# B2RDK5 – cDNA, FLJ96655, highly similar to Homo sapiens stromal membrane-associated protein 1 (SMAP1), mRNA in Homo sapiens

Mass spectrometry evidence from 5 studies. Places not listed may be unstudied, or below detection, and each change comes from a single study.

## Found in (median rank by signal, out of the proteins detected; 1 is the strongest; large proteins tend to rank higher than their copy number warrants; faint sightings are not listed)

  blood platelets	rank 2400 of 4100 (1 study)
  coronary artery smooth muscle cells	rank 2500 of 3600 (2 studies, 2300 to 2700)
  T2 cells	rank 2900 of 4700 (1 study)
  T24 cells	rank 3400 of 5700 (1 study)